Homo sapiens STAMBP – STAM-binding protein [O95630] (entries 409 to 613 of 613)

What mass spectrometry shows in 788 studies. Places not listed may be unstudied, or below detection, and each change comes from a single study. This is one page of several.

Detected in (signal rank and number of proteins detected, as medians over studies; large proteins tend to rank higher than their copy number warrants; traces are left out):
KG-1a cells	rank 3200 of 6000 (1 study)
VCaP cells	rank 3200 of 6300 (2 studies, 3000 to 3500)
cancer cell lines	rank 3400 of 6900 (2 studies, 3000 to 3800)
colorectal cancer organoids	rank 3200 of 6200 (3 studies, 1300 to 3600)
143B cells	rank 2800 of 4500 (1 study)
HT-1080 cells	rank 3300 of 6600 (4 studies, 2300 to 4200)
HCT-15 cells	rank 3200 of 5900 (2 studies, 3100 to 3200)
liver endothelial cells	rank 3800 of 8400 (1 study)
skin	rank 2900 of 5000 (2 studies, 2500 to 3300)
urothelial tumor cells	rank 2500 of 3700 (1 study)
frontal cortex	rank 2700 of 4100 (3 studies, 2500 to 3900)
PLB-985 cells	rank 3200 of 5900 (1 study)
NCI-H23 cells	rank 3000 of 5400 (2 studies, 1400 to 4700)
stratum corneum	rank 2500 of 3500 (1 study)
iPSC-derived neurons	rank 3400 of 6900 (5 studies, 2300 to 4600)
AML cells	rank 3200 of 5800 (4 studies, 2900 to 3700)
cervical squamous cell carcinoma cells	rank 3300 of 6300 (1 study)
fibroblasts	rank 3500 of 7000 (4 studies, 1300 to 4400)
HAP1 cells	rank 3500 of 7100 (10 studies, middle half 2700 to 3800)
high-grade glioma	rank 2800 of 4600 (1 study)
A549-ACE2 cells	rank 3200 of 5700 (3 studies, 2000 to 3300)
MFM223 and MDA-MB-231 cells	rank 3500 of 6900 (1 study)
NIH:OVCAR-3 cells	rank 2900 of 4900 (1 study)
cultured cancer cells	rank 3800 of 8300 (1 study)
blood neutrophils	rank 2600 of 4000 (5 studies, 1700 to 3000)
gastric cancer cell lines	rank 3600 of 7500 (1 study)
peripheral blood leukemia cells	rank 3200 of 5700 (2 studies, 3100 to 3300)
astrocytes	rank 3100 of 5600 (1 study)
MEG-01 cells	rank 3600 of 7300 (2 studies, 3300 to 3900)
colon	rank 2900 of 4800 (3 studies, 2000 to 3200)
brainstem	rank 2700 of 4000 (1 study)
H9 embryonic stem cells	rank 2900 of 4600 (1 study)
CD4+ T cells	rank 3700 of 7700 (2 studies, 3200 to 4300)
Huh7 cells	rank 3700 of 7800 (6 studies, 3100 to 4900)
myocardium	rank 3300 of 6000 (1 study)
H460 cells	rank 3400 of 6500 (1 study)
HUVEC	rank 3900 of 8500 (3 studies, 3800 to 4200)
cancer-associated fibroblasts	rank 3500 of 6700 (2 studies, 2700 to 4300)
Burkitt lymphoma tumor	rank 3000 of 4900 (1 study)
double-positive cells	rank 3300 of 5800 (1 study)
HEL cells	rank 3200 of 5500 (1 study)
MIA PaCa-2 cells	rank 3400 of 6100 (7 studies, 2100 to 4400)
nasal mucosa	rank 2700 of 4000 (1 study)
neurons	rank 3300 of 5800 (1 study)
enteroids	rank 3400 of 6300 (1 study)
NT2-D1 cells	rank 3000 of 4800 (1 study)
aortic endothelial cells	rank 4000 of 8600 (1 study)
RPE1 cells	rank 3100 of 5100 (2 studies, 2800 to 3500)
OV231 cells	rank 3700 of 7200 (1 study)
pleura	rank 3300 of 5500 (1 study)
KG-1 cells	rank 3400 of 6000 (1 study)
thyroid gland	rank 2800 of 4000 (1 study)
iPSC-derived midbrain dopaminergic neurons	rank 3600 of 6800 (2 studies, 3500 to 3700)
cardiac endothelial cells	rank 4000 of 8400 (1 study)
urinary bladder	rank 3000 of 4600 (1 study)
AMO-1 cells	rank 3200 of 5300 (1 study)
iPSC-derived cardioids	rank 3000 of 4600 (1 study)
LX-2 cells	rank 3800 of 7300 (2 studies, 3400 to 4100)
breast	rank 3400 of 5900 (1 study)
UM-UC-3 cells	rank 3200 of 5200 (1 study)
trophoblast stem cells	rank 3200 of 5200 (2 studies, 2700 to 3700)
breast tumor	rank 3300 of 5400 (2 studies, 2600 to 4000)
lung endothelial cells	rank 4100 of 8500 (1 study)
interventricular septum	rank 3300 of 5400 (1 study)
iPSC-derived macrophages	rank 3800 of 7200 (2 studies, 1300 to 6300)
astrocytes (Homo sapiens with Severe acute respiratory syndrome coronavirus 2)	rank 3400 of 5600 (1 study)
BT-549 cells	rank 3800 of 7000 (3 studies, 2300 to 4700)
iPSC-derived astrocytes	rank 3800 of 6900 (2 studies, 3200 to 4300)
HFF-1 cells (Homo sapiens with Human betaherpesvirus 5)	rank 3200 of 5100 (1 study)
Flp-In T-REx 293 cells	rank 4100 of 8300 (1 study)
soleus muscle	rank 3500 of 5800 (1 study)
liver spheroids	rank 3500 of 5900 (1 study)
THP-1 cells (Homo sapiens with Semliki Forest virus)	rank 3200 of 4900 (1 study)
Huh7 xenograft tumor (Homo sapiens with Mus musculus)	rank 3000 of 4400 (1 study)
liver	rank 3300 of 5100 (5 studies, 2500 to 3600)
hepatic stellate cells	rank 3700 of 6400 (1 study)
astrocytes (Homo sapiens with Human immunodeficiency virus 1 with Severe acute respiratory syndrome coronavirus 2)	rank 3500 of 5600 (1 study)
BT40 cells	rank 3200 of 4600 (1 study)
gingival fibroblasts (Homo sapiens with Human alphaherpesvirus 1)	rank 3400 of 5200 (1 study)
brain endothelial cells	rank 4300 of 8500 (1 study)
intestinal epithelial cell monolayers	rank 3500 of 5500 (1 study)
OVSAHO cells	rank 3300 of 5000 (1 study)
Ewing sarcoma xenograft tumors (Homo sapiens with Mus musculus)	rank 3500 of 5600 (1 study)
liver metastasis	rank 3900 of 7000 (1 study)
iPSC-derived midbrain progenitor cells	rank 3800 of 6700 (1 study)
pelvis	rank 3500 of 5400 (1 study)
AGS cells	rank 3500 of 5300 (3 studies, 3400 to 3500)
SK-MEL-239 cells	rank 3300 of 4700 (1 study)
A549 cells (Homo sapiens with Human adenovirus C serotype 5)	rank 3600 of 5600 (1 study)
OVCAR-8 cells	rank 3900 of 6600 (1 study)
kidney endothelial cells	rank 4500 of 8500 (1 study)
retinal pigment epithelium	rank 4100 of 7100 (1 study)
pelvis bone marrow	rank 3600 of 5500 (1 study)
HaCaT cells (Homo sapiens with Human alphaherpesvirus 1)	rank 3700 of 5800 (1 study)
anterior lens capsule	rank 3600 of 5500 (1 study)
GP2d cells	rank 3900 of 6200 (1 study)
pancreatic neuroendocrine neoplasm	rank 4100 of 7000 (1 study)
aortic smooth muscle cells	rank 3600 of 5300 (1 study)
PEO1 cells	rank 4000 of 6300 (1 study)
pluripotent stem cells	rank 3800 of 5600 (1 study)
D283 Med cells	rank 5000 of 9600 (1 study)
vertebra	rank 3900 of 5700 (1 study)
trophectoderm-like cells	rank 4800 of 8600 (1 study)
iPSC-derived cardiomyocytes	rank 4200 of 6500 (3 studies, 2300 to 4500)
Huh7 cells (Homo sapiens with MERS coronavirus)	rank 4300 of 6900 (1 study)
lung adenocarcinoma cells	rank 4500 of 7100 (2 studies, 3100 to 5900)
fibroblasts (Homo sapiens with Human betaherpesvirus 5)	rank 4500 of 6900 (1 study)
hippocampal graft (Homo sapiens with Mus musculus)	rank 4700 of 7600 (1 study)
KBM-7 cells	rank 4700 of 7500 (1 study)
BE(2)-C cells	rank 4800 of 7400 (1 study)
iPSC-derived endothelial cells	rank 4700 of 6700 (1 study)
MAST109 cells	rank 6000 of 8700 (1 study)

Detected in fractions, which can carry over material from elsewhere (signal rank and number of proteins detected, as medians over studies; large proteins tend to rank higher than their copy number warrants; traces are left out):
Caco-2 cells, extracellular vesicles	rank 96 of 1700 (1 study)
HUVEC, extracellular vesicles (Homo sapiens with Zika virus)	rank 100 of 660 (1 study)
seminal plasma, extracellular vesicles	rank 370 of 2200 (1 study)
COLO 205 cells, extracellular vesicles	rank 410 of 2100 (1 study)
HEK293T cells, extracellular vesicles	rank 500 of 2300 (4 studies, 470 to 660)
urine, extracellular vesicles	rank 410 of 1500 (1 study)
LS1034 cells, culture medium	rank 1100 of 5700 (1 study)
HBEC34-KT cells, culture medium	rank 1100 of 5000 (1 study)
MDA-MB-231 cells, culture medium	rank 870 of 3000 (1 study)
nasal epithelial cells, mucus	rank 1200 of 4000 (1 study)
LAPC-4 cells, extracellular vesicles	rank 1500 of 5600 (1 study)
fibroblasts, cytosol (Homo sapiens with Murine respirovirus)	rank 1800 of 5900 (1 study)
IMR-90 cells, soluble fraction	rank 1900 of 7100 (1 study)
angular gyrus, sarkosyl-insoluble fraction	rank 2100 of 7500 (1 study)

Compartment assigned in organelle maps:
cytosol	U2OS cells, HEK293 cells, SGBS adipocytes, SGBS preadipocytes, iPSC-CMs, A549 cells

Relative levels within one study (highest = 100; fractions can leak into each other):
HT-29 cells 100, RKO cells 70, induced pluripotent stem cells 50
ML-2 cells 100, SD-1 cells 97, SKM-1 cells 96, RS4;11 cells 92, down to U-937 cells 21
SNU-182 cells 100, PLC/PRF/5 cells 86, HuH-1 cells 83, HepG2 cells 76, down to PH5CH hepatocytes 44
NCI-H2030 cells 100, MCF7 cells 70, SK-MEL-2 cells 66, LPS141 cells 65, down to BLM cells 33
SNU-182 cells 100, PLC/PRF/5 cells 86, HuH-1 cells 84, HepG2 cells 76, down to PH5CM-LTb1 cells 25
CaOV3 cells 100, KURAMOCHI cells 56, SK-OV-3 cells 56, IGROV1 cells 51, down to ES-2 cells 24
fractions of neural stem cells: cytosol 100, whole 100, nucleus 50
NOMO-1 cells 100, K562 cells 87, MOLM-16 cells 47
fractions of HEK293T cells: whole 100, microsomes 72, REEP5-positive ER membrane vesicles 42
fractions of MDA-MB-231 cells: small extracellular vesicles 100, large extracellular vesicles 65, blebbisomes 43, motile vesicles 36

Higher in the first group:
dBET6-resistant vs parental — human A1847 ovarian cancer cells — 1.6× (n=4)
thalidomide-degrader-resistant vs parental — human A1847 ovarian cancer cells — 1.6× (n=4)
term vs second trimester gestation — extracellular vesicles isolated from human amniotic fluid — 2.5× (n=6)
7 days storage vs immediate processing, citrate tube — large extracellular vesicles isolated from blood plasma of healthy adults — quantified only in Citrate 7 d (n=3)
SARS-CoV-2 infection (24 h) vs mock — human Calu-3 cells — 1.6× (n=3)
day 43 vs day 0 of differentiation — human cerebral organoids derived from stem cells — 1.3× (n=4)
day 70 vs day 0 of differentiation — human cerebral organoids derived from stem cells — 1.6× (n=4)
day 120 vs day 0 of differentiation — human cerebral organoids derived from stem cells — 1.8× (n=4)
cortical organoids (IDMA medium) vs undifferentiated iPSCs — 10-week cortical organoids differentiated from human induced pluripotent stem cells vs human induced pluripotent stem cells (UCLiOO017-A-1 line) — 1.5× (n=3)
90 days of differentiation vs undifferentiated stem cells — human neocortex-derived neuroepithelial stem cell cultures — 1.5× (n=3)
gefitinib-resistant HCC827/GR vs parental HCC827 — human HCC827 lung adenocarcinoma cells — 1.7× (n=3)
CSC-enriched spheroids in serum-free 3D culture vs adherent parental cells in serum-containing medium — human HCT116 colorectal cancer cells — 3× (n=3)
PSTK knockout vs wild type — human HT-1080 cells — 1.7× (n=5)
PSTK knockout vs wild type, both treated with BSO — human HT-1080 cells — 1.6× (n=5)
Ngn2-induced neurons (18 days) vs hiPSCs — human hiPSC-derived Ngn2-induced neurons vs human hiPSCs — 1.9× (n=2)
day 2 vs day 0 of neuronal differentiation — H9 human embryonic stem cells differentiating into induced neurons by NGN2 induction — 1.4× (n=2)
day 4 vs day 0 of neuronal differentiation — H9 human embryonic stem cells differentiating into induced neurons by NGN2 induction — 1.4× (n=2)
MYLIP knockdown vs non-targeting control — lysosomes isolated by Lyso-IP from human K562 CRISPRi cells (total lysosomal extract) — 1.7× (n=3)
hepatocellular carcinoma tumor vs adjacent non-tumor tissue — liver tissue from patients with hepatocellular carcinoma — 1.7× (n=124)
day 15 of differentiation vs day 0, wild type — human LUHMES cells differentiated towards neurons in culture — 1.8× (n=3)
STARD7 shRNA knockdown vs control shRNA — human MCF7 breast cancer cells — 1.5× (n=3)
radioresistant vs parental (radiosensitive) — human MDA-MB-231 triple-negative breast cancer cells — 2.2× (n=3)
5 uM brequinar (7 days) vs DMSO — human PaTu-8902 pancreatic cancer cells — 1.7× (n=3)
long-term zinc treatment vs untreated — human PC-3 prostate cancer cells — 1.6× (n=3)
ZNF217 knockout vs wild type — human RC-K8 lymphoma cell clones — 1.3× (n=4)
day 8 vs day 0 of neuronal induction, 2D culture — human ReNcell neural stem cells differentiated into neurons — 1.4× (n=2)
day 18 vs day 0 of neuronal induction, 2D culture — human ReNcell neural stem cells differentiated into neurons — 1.5× (n=2)
2 days after wounding vs 1 day after wounding — full-thickness skin biopsies from leg wounds of healthy older adults — 1.6× (n=14)
reconditioning with whole blood vs decellularized — tissue-engineered human veins — 1.5× (n=15)

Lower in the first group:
PRDX6 knockdown vs control siRNA — human A549 lung carcinoma cells — quantified only in Control (n=3)
doxycycline-induced EWSR1-ERG knockdown vs untreated — human EW-3 Ewing sarcoma cells with doxycycline-inducible EWSR1-ERG shRNA — 2× (n=3)
JC polyomavirus infection (day 14) vs mock infection — small extracellular vesicles from the supernatant of human iPSC-derived astrocytes — 1.7× (n=4)
JC polyomavirus infection (day 21) vs mock infection — small extracellular vesicles from the supernatant of human iPSC-derived astrocytes — 2.1× (n=4)
JC polyomavirus infection (day 28) vs mock infection — small extracellular vesicles from the supernatant of human iPSC-derived astrocytes — 2.3× (n=4)
TNFα and IL-1β stimulation (14 days) vs unstimulated — small extracellular vesicles from the supernatant of human iPSC-derived astrocytes — 1.7× (n=5)
day 7 of differentiation vs day 0 iPSCs — human Ff-I01 iPSCs differentiated into hepatocyte-like cells in 2D culture — 1.6× (n=3)
day 11 of differentiation vs day 0 iPSCs — human Ff-I01 iPSCs differentiated into hepatocyte-like cells in 2D culture — 1.7× (n=3)
day 13 of differentiation vs day 0 iPSCs — human Ff-I01 iPSCs differentiated into hepatocyte-like cells in 2D culture — 1.9× (n=3)
day 17 of differentiation vs day 0 iPSCs — human Ff-I01 iPSCs differentiated into hepatocyte-like cells in 2D culture — 2.3× (n=2)
LNCaP prostate cancer cells vs benign RWPE-1 cells, both in MEM — human LNCaP prostate cancer cells vs human RWPE-1 benign prostate epithelial cells — 1.8× (n=3)
FGF2 (24 h) vs control — human MCF-7 breast cancer cells — 1.5× (n=3)
100 nM crenolanib vs DMSO control — extracellular vesicles secreted by human MOLM-14 acute myeloid leukemia cells — 1.4× (n=3)
10 nM crenolanib plus 50 nM HPI-1 vs DMSO control — extracellular vesicles secreted by human MOLM-14 acute myeloid leukemia cells — 1.4× (n=3)
PC3 prostate cancer cells vs benign RWPE-1 cells, both in MEM — human PC3 prostate cancer cells vs human RWPE-1 benign prostate epithelial cells — 1.6× (n=3)
doxycycline-induced EWSR1-FLI1 knockdown vs untreated — human RD-ES Ewing sarcoma cells with doxycycline-inducible EWSR1-FLI1 shRNA — 1.6× (n=3)
retinoic acid in 10% FBS for 6 days vs undifferentiated — human SH-SY5Y neuroblastoma cells — 1.8× (n=3)
TBXT-inhibiting DARPin D4 vs control DARPin E3_5, both with non-targeting sgRNA — human UM-Chor1 chordoma cells expressing Cas9 — 2.1× (n=3)
TBXT-inhibiting DARPin D4 vs control DARPin E3_5, both with IGFBP3 knockout — human UM-Chor1 chordoma cells expressing Cas9 — 1.7× (n=3)

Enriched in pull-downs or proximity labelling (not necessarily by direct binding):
anti-USP15 IP vs IgG IP, both after mitomycin C — immunoprecipitates from human MV4-11 acute myeloid leukemia cells — 180× (n=3)

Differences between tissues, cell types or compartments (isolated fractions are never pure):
nucleus vs cytosol, resting cells — Homo sapiens CD4+ T cells — 3× lower (n=3)
membrane/organelle fraction vs cytosol, resting cells — Homo sapiens CD4+ T cells — 2.1× lower (n=3)
isolated cerebral vessels vs bulk cortical tissue — cortical brain tissue of healthy adult humans — 2.4× lower (n=4)
nuclear fraction vs cytoplasmic fraction — Homo sapiens HEK293F cells — 2.6× lower (n=4)
microsomes vs cell lysate — human HEK293T cells expressing cleavable epitope-tagged REEP5 — 1.4× lower (n=3)
hepatic stellate cells vs hepatocytes — Homo sapiens — 5.9× higher (n=3)
HepG2 cells vs PH5CH hepatocytes — Homo sapiens — 1.7× higher (n=3)
HT-29 cells vs iPSCs — Homo sapiens — 2× higher (n=3)
hiPS cells vs HEK293 cells, both carrying inducible KRAB-dCas9 — Homo sapiens — 3.2× lower (n=3)
100,000 g pellet vs 10,000 g pellet — extracellular vesicles from conditioned medium of human Jurkat cells — 1.6× higher (n=3)
KURAMOCHI vs OVSAHO cells — Homo sapiens — 1.5× higher (n=6)
KURAMOCHI vs CAOV3 cells — Homo sapiens — 1.7× lower (n=6)
MoVes vs small EVs — extracellular vesicles from human MDA-MB-231 breast cancer cells — 2.5× lower (n=3)
nucleus vs whole cell input — human neural stem cells — 1.9× lower (n=4)
nucleus vs cytosol — human neural stem cells — 2× lower (n=4)
PC3 vs 22RV1 cells, both vehicle controls in full medium — Homo sapiens — 2.5× higher (n=2)
RKO cells vs iPSCs — Homo sapiens — 1.4× higher (n=3)

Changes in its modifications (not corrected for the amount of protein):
S243 phosphorylation (O95630): 30 min anti-IgM stimulation vs unstimulated, both with DMSO solvent — human BL-2 Burkitt lymphoma cells — 2.3× higher (n=2)
S243 phosphorylation (O95630): vvDD-IL2 vaccinia virus infection vs mock — human PANC-1 pancreatic carcinoma cells — 3.4× higher (n=4)